osmB (Osmotically-inducible lipoprotein B) in Escherichia coli

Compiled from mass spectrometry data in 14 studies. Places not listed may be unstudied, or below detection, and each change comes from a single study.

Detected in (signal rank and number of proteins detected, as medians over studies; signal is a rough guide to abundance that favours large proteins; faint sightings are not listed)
• biofilm	no. 350 of 1800 (1 study)
• cultured cells	no. 1100 of 1900 (8 studies, middle half 900 to 1200)

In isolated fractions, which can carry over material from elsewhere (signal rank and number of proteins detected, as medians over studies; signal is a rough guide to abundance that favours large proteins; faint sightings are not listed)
• cultured cells, extracellular vesicles	no. 38 of 660 (2 studies, 31 to 44)

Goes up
• norvaline added vs no addition, editing-deficient IleRS [Escherichia coli K-12 cells]: 1.7× (n=4)
• rpoB H526Y mutant vs wild type [Escherichia coli MG1655 cultures grown to mid-log phase]: 3.3× (n=3)
• argR deletion vs wild type, both in glucose [Escherichia coli BW25113 cells grown in M9 minimal medium]: 1.8× (n=3)
• strain LY177 vs strain BW25113, both in glucose [Escherichia coli cells grown in M9 minimal medium]: 2.1× (n=3)
• tsp deletion vs wild type [Escherichia coli K-12 MG1655 cells in late stationary phase LB culture]: 3.8× (n=3)

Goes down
• aerobic vs anaerobic growth, wild type [Escherichia coli K-12 MG1655 cells grown in MOPS glucose minimal medium]: 4.9× (n=3)
• glucose plus casamino acids vs glucose only, wild type [Escherichia coli BW25113 cells grown in M9 minimal medium]: 1.9× (n=3)
• glucose plus casamino acids vs glucose only, strain LY177 [Escherichia coli cells grown in M9 minimal medium]: 2.1× (n=3)

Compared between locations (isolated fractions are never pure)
• outer membrane vesicles vs parent whole bacteria [Escherichia coli cultured cells]: quantified only in OMVs (n=3)